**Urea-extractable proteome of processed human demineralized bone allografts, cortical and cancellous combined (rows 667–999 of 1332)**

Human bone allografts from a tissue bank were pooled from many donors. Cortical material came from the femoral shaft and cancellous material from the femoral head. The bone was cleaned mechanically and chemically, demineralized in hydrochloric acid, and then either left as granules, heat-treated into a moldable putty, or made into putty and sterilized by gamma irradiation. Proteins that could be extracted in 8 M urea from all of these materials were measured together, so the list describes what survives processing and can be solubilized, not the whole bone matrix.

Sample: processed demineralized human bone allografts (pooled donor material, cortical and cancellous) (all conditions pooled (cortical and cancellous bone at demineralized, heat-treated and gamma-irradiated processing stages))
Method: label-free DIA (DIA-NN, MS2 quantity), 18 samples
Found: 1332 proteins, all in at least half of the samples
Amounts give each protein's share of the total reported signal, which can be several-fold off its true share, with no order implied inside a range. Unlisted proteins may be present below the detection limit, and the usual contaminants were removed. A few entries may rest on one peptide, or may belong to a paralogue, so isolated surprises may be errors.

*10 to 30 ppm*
Abl interactor 1 (ABI1) [Q8IZP0]
Acetyl-CoA carboxylase 1 (ACACA) [Q13085]
Short-chain specific acyl-CoA dehydrogenase, mitochondrial (ACADS) [P16219]
Acetyl-CoA acetyltransferase, mitochondrial (ACAT1) [P24752]
ATP-citrate synthase (ACLY) [P53396]
Adhesion G protein-coupled receptor E5 (ADGRE5) [P48960]
Mitochondrial inner membrane m-AAA protease component AFG3L2 (AFG3L2) [Q9Y4W6]
Afamin (AFM) [P43652]
Activator of 90 kDa heat shock protein ATPase homolog 1 (AHSA1) [O95433]
Alpha-hemoglobin-stabilizing protein (AHSP) [Q9NZD4]
Adenylate kinase 2, mitochondrial (AK2) [P54819]
Aldehyde dehydrogenase 1A1 (ALDH1A1) [P00352]
Methylmalonate-semialdehyde/malonate-semialdehyde dehydrogenase [acylating], mitochondrial (ALDH6A1) [Q02252]
Ankyrin-1 (ANK1) [P16157]
AP-2 complex subunit alpha-2 (AP2A2) [O94973]
Acylamino-acid-releasing enzyme (APEH) [P13798]
Apolipoprotein M (APOM) [O95445]
Adenine phosphoribosyltransferase (APRT) [P07741]
ADP-ribosylation factor 6 (ARF6) [P62330]
Arginase-1 (ARG1) [P05089]
ADP-ribosylation factor-like protein 3 (ARL3) [P36405]
Actin-related protein 2/3 complex subunit 5 (ARPC5) [O15511]
Actin-related protein 2/3 complex subunit 5-like protein (ARPC5L) [Q9BPX5]
Outer mitochondrial transmembrane helix translocase (ATAD1) [Q8NBU5]
Bifunctional purine biosynthesis protein ATIC (ATIC) [P31939]
Sodium/potassium-transporting ATPase subunit alpha-1 (ATP1A1) [P05023]
Sodium/potassium-transporting ATPase subunit beta-3 (ATP1B3) [P54709]
Plasma membrane calcium-transporting ATPase 4 (ATP2B4) [P23634]
ATP synthase F(0) complex subunit g, mitochondrial (ATP5MG) [O75964]
ATP synthase F(0) complex subunit k, mitochondrial (ATP5MK) [Q96IX5]
V-type proton ATPase subunit B, brain isoform (ATP6V1B2) [P21281]
Zinc-alpha-2-glycoprotein (AZGP1) [P25311]
Biliverdin reductase A (BLVRA) [P53004]
Bone morphogenetic protein 8B (BMP8B/BMP8A) [P34820]
Biotinidase (BTD) [P43251]
Mitotic checkpoint protein BUB3 (BUB3) [O43684]
eIF5-mimic protein 2 (BZW1) [Q7L1Q6]
Complement C1q subcomponent subunit A (C1QA) [P02745]
Complement component 1 Q subcomponent-binding protein, mitochondrial (C1QBP) [Q07021]
Complement C1r subcomponent (C1R) [P00736]
Complement C1s subcomponent (C1S) [P09871]
Complement C2 (C2) [P06681]
Complement component C6 (C6) [P13671]
Complement component C8 beta chain (C8B) [P07358]
Calcium-binding protein 39 (CAB39) [Q9Y376]
Voltage-dependent calcium channel subunit alpha-2/delta-1 (CACNA2D1) [P54289]
Caldesmon (CALD1) [Q05682]
Cathelicidin antimicrobial peptide (CAMP) [P49913]
Cullin-associated NEDD8-dissociated protein 1 (CAND1) [Q86VP6]
Calpain-2 catalytic subunit (CAPN2) [P17655]
Calsequestrin-2 (CASQ2) [O14958]
Carbonyl reductase [NADPH] 1 (CBR1) [P16152]
Coiled-coil domain-containing protein 80 (CCDC80) [Q76M96]
T-complex protein 1 subunit beta (CCT2) [P78371]
T-complex protein 1 subunit delta (CCT4) [P50991]
T-complex protein 1 subunit epsilon (CCT5) [P48643]
Hsp90 co-chaperone Cdc37 (CDC37) [Q16543]
Chitinase domain-containing protein 1 (CHID1) [Q9BWS9]
Cold-inducible RNA-binding protein (CIRBP) [Q14011]
Creatine kinase M-type (CKM) [P06732]
C-type lectin domain family 3 member A (CLEC3A) [O75596]
Chloride intracellular channel protein 4 (CLIC4) [Q9Y696]
UMP-CMP kinase (CMPK1) [P30085]
Cytosolic non-specific dipeptidase (CNDP2) [Q96KP4]
Collagen alpha-1(X) chain (COL10A1) [Q03692]
Collagen alpha-1(VIII) chain (COL8A1) [P27658]
Procollagen galactosyltransferase 1 (COLGALT1) [Q8NBJ5]
Coatomer subunit alpha (COPA) [P53621]
Coatomer subunit epsilon (COPE) [O14579]
Coatomer subunit gamma-1 (COPG1) [Q9Y678]
Coactosin-like protein (COTL1) [Q14019]
Cytochrome c oxidase subunit 4 isoform 1, mitochondrial (COX4I1) [P13073]
Carboxypeptidase E (CPE) [P16870]
Copine-1 (CPNE1) [Q99829]
Oxygen-dependent coproporphyrinogen-III oxidase, mitochondrial (CPOX) [P36551]
Carboxypeptidase Q (CPQ) [Q9Y646]
Cleavage and polyadenylation specificity factor subunit 7 (CPSF7) [Q8N684]
Probable serine carboxypeptidase CPVL (CPVL) [Q9H3G5]
Probable carboxypeptidase X1 (CPXM1) [Q96SM3]
Adapter molecule crk (CRK) [P46108]
Cartilage acidic protein 1 (CRTAC1) [Q9NQ79]
Catenin alpha-1 (CTNNA1) [P35221]
Cathepsin F (CTSF) [Q9UBX1]
CYFIP-related Rac1 interactor B (CYRIB) [Q9NUQ9]
Lipoamide acyltransferase component of branched-chain alpha-keto acid dehydrogenase complex, mitochondrial (DBT) [P11182]
Dynactin subunit 3 (DCTN3) [O75935]
Spliceosome RNA helicase DDX39B (DDX39B) [Q13838]
Probable ATP-dependent RNA helicase DDX5 (DDX5) [P17844]
2,4-dienoyl-CoA reductase [(3E)-enoyl-CoA-producing], mitochondrial (DECR1) [Q16698]
Desmin (DES) [P17661]
ATP-dependent RNA helicase DHX15 (DHX15) [O43143]
Dynamin-2 (DNM2) [P50570]
Dipeptidyl peptidase 2 (DPP7) [Q9UHL4]
Ethylmalonyl-CoA decarboxylase (ECHDC1) [Q9NTX5]
Enoyl-CoA hydratase, mitochondrial (ECHS1) [P30084]
Extracellular matrix protein 1 (ECM1) [Q16610]
Eukaryotic translation initiation factor 2 subunit 1 (EIF2S1) [P05198]
Eukaryotic translation initiation factor 3 subunit B (EIF3B) [P55884]
Eukaryotic translation initiation factor 3 subunit C-like protein (EIF3CL/EIF3C) [B5ME19]
Eukaryotic initiation factor 4A-II (EIF4A2) [Q14240]
Eukaryotic initiation factor 4A-III (EIF4A3) [P38919]
Eukaryotic translation initiation factor 4 gamma 1 (EIF4G1) [Q04637]
Eukaryotic translation initiation factor 4 gamma 2 (EIF4G2) [P78344]
Emerin (EMD) [P50402]
Ectonucleotide pyrophosphatase/phosphodiesterase family member 1 (ENPP1) [P22413]
Ectonucleoside triphosphate diphosphohydrolase 1 (ENTPD1) [P49961]
Extended synaptotagmin-1 (ESYT1) [Q9BSJ8]
Eukaryotic peptide chain release factor subunit 1 (ETF1) [P62495]
Electron transfer flavoprotein subunit beta (ETFB) [P38117]
Ezrin (EZR) [P15311]
Extracellular serine/threonine protein kinase FAM20C (FAM20C) [Q8IXL6]
rRNA 2'-O-methyltransferase fibrillarin (FBL) [P22087]
Fermitin family homolog 3 (FERMT3) [Q86UX7]
Peptidyl-prolyl cis-trans isomerase FKBP9 (FKBP9) [O95302]
Filamin-B (FLNB) [O75369]
Fibronectin type III domain-containing protein 1 (FNDC1) [Q4ZHG4]
Protein farnesyltransferase/geranylgeranyltransferase type-1 subunit alpha (FNTA) [P49354]
Fascin (FSCN1) [Q16658]
RNA-binding protein FUS (FUS) [P35637]
1,4-alpha-glucan-branching enzyme (GBE1) [Q04446]
ATPase GET3 (GET3) [O43681]
Gamma-glutamyl hydrolase (GGH) [Q92820]
Glutathione hydrolase 5 proenzyme (GGT5) [P36269]
Lactoylglutathione lyase (GLO1) [Q04760]
Glyoxalase domain-containing protein 4 (GLOD4) [Q9HC38]
Glutathione peroxidase 1 (GPX1) [P07203]
Glyoxylate reductase/hydroxypyruvate reductase (GRHPR) [Q9UBQ7]
Glutathione S-transferase kappa 1 (GSTK1) [Q9Y2Q3]
Glutathione S-transferase Mu 2 (GSTM2) [P28161]
GDH/6PGL endoplasmic bifunctional protein (H6PD) [O95479]
Very-long-chain (3R)-3-hydroxyacyl-CoA dehydratase 3 (HACD3) [Q9P035]
Hyaluronan and proteoglycan link protein 1 (HAPLN1) [P10915]
Hemoglobin subunit mu (HBM) [Q6B0K9]
Heme-binding protein 2 (HEBP2) [Q9Y5Z4]
3-hydroxyisobutyrate dehydrogenase, mitochondrial (HIBADH) [P31937]
HLA class II histocompatibility antigen, DR alpha chain (HLA-DRA) [P01903]
Signal peptide peptidase (HM13) [Q8TCT9]
Heterogeneous nuclear ribonucleoprotein H (HNRNPH1) [P31943]
Heterogeneous nuclear ribonucleoprotein L (HNRNPL) [P14866]
Heterogeneous nuclear ribonucleoprotein U (HNRNPU) [Q00839]
3-hydroxyacyl-CoA dehydrogenase type-2 (HSD17B10) [Q99714]
Very-long-chain 3-oxoacyl-CoA reductase (HSD17B12) [Q53GQ0]
Heat shock 70 kDa protein 12A (HSPA12A) [O43301]
Heat shock 70 kDa protein 13 (HSPA13) [P48723]
Heat shock-related 70 kDa protein 2 (HSPA2) [P54652]
Heat shock 70 kDa protein 4 (HSPA4) [P34932]
Hypoxia up-regulated protein 1 (HYOU1) [Q9Y4L1]
Immunoglobulin kappa variable 2D-29 (IGKV2D-29/IGKV2-29) [A0A075B6S2]
MICOS complex subunit MIC60 (IMMT) [Q16891]
Inosine-5'-monophosphate dehydrogenase 2 (IMPDH2) [P12268]
Importin-5 (IPO5) [O00410]
Isochorismatase domain-containing protein 1 (ISOC1) [Q96CN7]
Integrin alpha-11 (ITGA11) [Q9UKX5]
Integrin alpha-IIb (ITGA2B) [P08514]
Integrin alpha-7 (ITGA7) [Q13683]
Integrin alpha-M (ITGAM) [P11215]
Integrin beta-3 (ITGB3) [P05106]
Inter-alpha-trypsin inhibitor heavy chain H3 (ITIH3) [Q06033]
Junction plakoglobin (JUP) [P14923]
Importin subunit beta-1 (KPNB1) [Q14974]
Keratin, type I cytoskeletal 18 (KRT18) [P05783]
Laminin subunit gamma-1 (LAMC1) [P11047]
Lysosome-associated membrane glycoprotein 1 (LAMP1) [P11279]
Glutathione S-transferase LANCL1 (LANCL1) [O43813]
Neutrophil gelatinase-associated lipocalin (LCN2) [P80188]
Galectin-3 (LGALS3) [P17931]
Protein ERGIC-53 (LMAN1) [P49257]
Lon protease homolog, mitochondrial (LONP1) [P36776]
Leucine-rich repeat-containing protein 17 (LRRC17) [Q8N6Y2]
Leukotriene A-4 hydrolase (LTA4H) [P09960]
Protein LZIC (LZIC) [Q8WZA0]
Core histone macro-H2A.1 (MACROH2A1) [O75367]
MAM domain-containing protein 2 (MAMDC2) [Q7Z304]
Amine oxidase [flavin-containing] A (MAOA) [P21397]
Microtubule-associated protein 1B (MAP1B) [P46821]
Microtubule-associated protein RP/EB family member 1 (MAPRE1) [Q15691]
Cell surface glycoprotein MUC18 (MCAM) [P43121]
LRP chaperone MESD (MESD) [Q14696]
Neutrophil collagenase (MMP8) [P22894]
Matrix metalloproteinase-9 (MMP9) [P14780]
Multimerin-2 (MMRN2) [Q9H8L6]
Mannosyl-oligosaccharide glucosidase (MOGS) [Q13724]
Macrophage mannose receptor 1 (MRC1) [P22897]
C-type mannose receptor 2 (MRC2) [Q9UBG0]
Large ribosomal subunit protein bL21m (MRPL21) [Q7Z2W9]
Major vault protein (MVP) [Q14764]
Myosin-11 (MYH11) [P35749]
Myosin light chain 1/3, skeletal muscle isoform (MYL1) [P05976]
Myosin light chain 3 (MYL3) [P08590]
Myosin light chain kinase, smooth muscle (MYLK) [Q15746]
Myoferlin (MYOF) [Q9NZM1]
Nucleosome assembly protein 1-like 4 (NAP1L4) [Q99733]
Alpha-soluble NSF attachment protein (NAPA) [P54920]
Cytochrome c oxidase subunit NDUFA4 (NDUFA4) [O00483]
NADH-ubiquinone oxidoreductase 75 kDa subunit, mitochondrial (NDUFS1) [P28331]
NADH dehydrogenase [ubiquinone] iron-sulfur protein 2, mitochondrial (NDUFS2) [O75306]
NADH dehydrogenase [ubiquinone] iron-sulfur protein 3, mitochondrial (NDUFS3) [O75489]
NADH dehydrogenase [ubiquinone] iron-sulfur protein 8, mitochondrial (NDUFS8) [O00217]
NFU1 iron-sulfur cluster scaffold homolog, mitochondrial (NFU1) [Q9UMS0]
Protein NipSnap homolog 3A (NIPSNAP3A) [Q9UFN0]
Non-POU domain-containing octamer-binding protein (NONO) [Q15233]
Puromycin-sensitive aminopeptidase (NPEPPS) [P55786]
Vesicle-fusing ATPase (NSF) [P46459]
NSFL1 cofactor p47 (NSFL1C) [Q9UNZ2]
Nuclear migration protein nudC (NUDC) [Q9Y266]
Diphosphoinositol polyphosphate phosphohydrolase 1 (NUDT3) [O95989]
Protein NYNRIN (NYNRIN) [Q9P2P1]
Out at first protein homolog (OAF) [Q86UD1]
Obg-like ATPase 1 (OLA1) [Q9NTK5]
Alpha-1-acid glycoprotein 2 (ORM2) [P19652]
Protein OS-9 (OS9) [Q13438]
Proliferation-associated protein 2G4 (PA2G4) [Q9UQ80]
Polyadenylate-binding protein 1 (PABPC1) [P11940]
Platelet-activating factor acetylhydrolase IB subunit beta (PAFAH1B1) [P43034]
Alpha-parvin (PARVA) [Q9NVD7]
Pyruvate carboxylase, mitochondrial (PC) [P11498]
Poly(rC)-binding protein 2 (PCBP2) [Q15366]
Protein-L-isoaspartate(D-aspartate) O-methyltransferase (PCMT1) [P22061]
Procollagen C-endopeptidase enhancer 2 (PCOLCE2) [Q9UKZ9]
Platelet-derived growth factor receptor-like protein (PDGFRL) [Q15198]
Pyruvate dehydrogenase E1 component subunit beta, mitochondrial (PDHB) [P11177]
Pyridoxal kinase (PDXK) [O00764]
Platelet endothelial cell adhesion molecule (PECAM1) [P16284]
ATP-dependent 6-phosphofructokinase, liver type (PFKL) [P17858]
ATP-dependent 6-phosphofructokinase, muscle type (PFKM) [P08237]
Phosphoglycerate mutase 1 (PGAM1) [P18669]
6-phosphogluconolactonase (PGLS) [O95336]
Procollagen-lysine,2-oxoglutarate 5-dioxygenase 1 (PLOD1) [Q02809]
Phospholipid scramblase 1 (PLSCR1) [O15162]
Phospholipid transfer protein (PLTP) [P55058]
Serine/threonine-protein phosphatase PP1-gamma catalytic subunit (PPP1CC) [P36873]
Protein phosphatase 1 regulatory subunit 7 (PPP1R7) [Q15435]
Serine/threonine-protein phosphatase 2A 65 kDa regulatory subunit A alpha isoform (PPP2R1A) [P30153]
Calcineurin subunit B type 1 (PPP3R1) [P63098]
cAMP-dependent protein kinase catalytic subunit alpha (PRKACA) [P17612]
cAMP-dependent protein kinase type II-alpha regulatory subunit (PRKAR2A) [P13861]
DNA-dependent protein kinase catalytic subunit (PRKDC) [P78527]
Proteasome subunit alpha type-1 (PSMA1) [P25786]
Proteasome subunit alpha type-3 (PSMA3) [P25788]
Proteasome subunit alpha type-6 (PSMA6) [P60900]
Proteasome subunit beta type-2 (PSMB2) [P49721]
Proteasome subunit beta type-3 (PSMB3) [P49720]
Proteasome subunit beta type-4 (PSMB4) [P28070]
Proteasome subunit beta type-7 (PSMB7) [Q99436]
Proteasome subunit beta type-9 (PSMB9) [P28065]
26S proteasome regulatory subunit 4 (PSMC1) [P62191]
26S proteasome non-ATPase regulatory subunit 11 (PSMD11) [O00231]
26S proteasome non-ATPase regulatory subunit 13 (PSMD13) [Q9UNM6]
26S proteasome non-ATPase regulatory subunit 2 (PSMD2) [Q13200]
26S proteasome non-ATPase regulatory subunit 5 (PSMD5) [Q16401]
26S proteasome non-ATPase regulatory subunit 8 (PSMD8) [P48556]
Proteasome activator complex subunit 2 (PSME2) [Q9UL46]
Transcriptional activator protein Pur-alpha (PURA) [Q00577]
Apoptosis-associated speck-like protein containing a CARD (PYCARD) [Q9ULZ3]
Glycogen phosphorylase, liver form (PYGL) [P06737]
Ras-related protein Rab-27A (RAB27A) [P51159]
Ras-related protein Rab-5A (RAB5A) [P20339]
UV excision repair protein RAD23 homolog B (RAD23B) [P54727]
Ras-related protein Ral-A (RALA) [P11233]
RNA-binding protein Raly (RALY) [Q9UKM9]
Histone-binding protein RBBP4 (RBBP4) [Q09028]
Retinol-binding protein 4 (RBP4) [P02753]
Raftlin (RFTN1) [Q14699]
Ribonuclease T2 (RNASET2) [O00584]
Aminopeptidase B (RNPEP) [Q9H4A4]
Large ribosomal subunit protein uL1 (RPL10A) [P62906]
Large ribosomal subunit protein eL18 (RPL18) [Q07020]
Large ribosomal subunit protein uL23 (RPL23A) [P62750]
Large ribosomal subunit protein uL3 (RPL3) [P39023]
Small ribosomal subunit protein uS15 (RPS13) [P62277]
Small ribosomal subunit protein eS17 (RPS17) [P08708]
Small ribosomal subunit protein uS13 (RPS18) [P62269]
Small ribosomal subunit protein eS19 (RPS19) [P39019]
RuvB-like 1 (RUVBL1) [Q9Y265]
RuvB-like 2 (RUVBL2) [Q9Y230]
Protein S100-A12 (S100A12) [P80511]
Protein S100-A4 (S100A4) [P26447]
Deoxynucleoside triphosphate triphosphohydrolase SAMHD1 (SAMHD1) [Q9Y3Z3]
Small COPII coat GTPase SAR1A (SAR1A) [Q9NR31]
Serine--tRNA ligase, cytoplasmic (SARS1) [P49591]
Lysosome membrane protein 2 (SCARB2) [Q14108]
Succinate dehydrogenase [ubiquinone] flavoprotein subunit, mitochondrial (SDHA) [P31040]
Protein sidekick-2 (SDK2) [Q58EX2]
Vesicle-trafficking protein SEC22b (SEC22B) [O75396]
Protein transport protein Sec31A (SEC31A) [O94979]
Septin-2 (SEPTIN2) [Q15019]
Septin-9 (SEPTIN9) [Q9UHD8]
Plasma serine protease inhibitor (SERPINA5) [P05154]
Serpin B6 (SERPINB6) [P35237]
Alpha-2-antiplasmin (SERPINF2) [P08697]
Adapter SH3BGRL (SH3BGRL) [O75368]
S-phase kinase-associated protein 1 (SKP1) [P63208]
Mitochondrial carnitine/acylcarnitine carrier protein (SLC25A20) [O43772]
ADP/ATP translocase 1 (SLC25A4) [P12235]
Amino acid transporter heavy chain SLC3A2 (SLC3A2) [P08195]
Sorting nexin-6 (SNX6) [Q9UNH7]
Sorbin and SH3 domain-containing protein 1 (SORBS1) [Q9BX66]
Signal peptidase complex subunit 3 (SPCS3) [P61009]
Spondin-1 (SPON1) [Q9HCB6]
SPRY domain-containing protein 4 (SPRYD4) [Q8WW59]
Spectrin alpha chain, erythrocytic 1 (SPTA1) [P02549]
Spectrin beta chain, erythrocytic (SPTB) [P11277]
Proto-oncogene tyrosine-protein kinase Src (SRC) [P12931]
Sorcin (SRI) [P30626]
Serine/arginine-rich splicing factor 7 (SRSF7) [Q16629]
FACT complex subunit SSRP1 (SSRP1) [Q08945]
Stomatin-like protein 2, mitochondrial (STOML2) [Q9UJZ1]
Dolichyl-diphosphooligosaccharide--protein glycosyltransferase subunit STT3B (STT3B) [Q8TCJ2]
SUN domain-containing protein 1 (SUN1) [O94901]
Synaptophysin-like protein 1 (SYPL1) [Q16563]
Transgelin-2 (TAGLN2) [P37802]
TBC1 domain family member 15 (TBC1D15) [Q8TC07]
Protein THEM6 (THEM6) [Q8WUY1]
Mitochondrial import inner membrane translocase subunit TIM44 (TIMM44) [O43615]
Tight junction protein 1 (TJP1) [Q07157]
Protein kish-A (TMEM167A) [Q8TBQ9]
Transmembrane protein 43 (TMEM43) [Q9BTV4]
Troponin C, slow skeletal and cardiac muscles (TNNC1) [P63316]
Mitochondrial import receptor subunit TOM22 homolog (TOMM22) [Q9NS69]
Transcription intermediary factor 1-beta (TRIM28) [Q13263]
Titin (TTN) [Q8WZ42]
Tubulin alpha-1C chain (TUBA1C) [Q9BQE3]
Tubulin alpha-8 chain (TUBA8) [Q9NY65]
Tubulin beta-2A chain (TUBB2A) [Q13885]
Thioredoxin domain-containing protein 17 (TXNDC17) [Q9BRA2]
Ubiquitin-like modifier-activating enzyme 1 (UBA1) [P22314]
Ubiquitin-conjugating enzyme E2 L3 (UBE2L3) [P68036]
Utrophin (UTRN) [P46939]
Valine--tRNA ligase (VARS1) [P26640]
Vacuolar protein sorting-associated protein 35 (VPS35) [Q96QK1]
X-ray repair cross-complementing protein 5 (XRCC5) [P13010]
Tyrosine--tRNA ligase, cytoplasmic (YARS1) [P54577]
14-3-3 protein eta (YWHAH) [Q04917]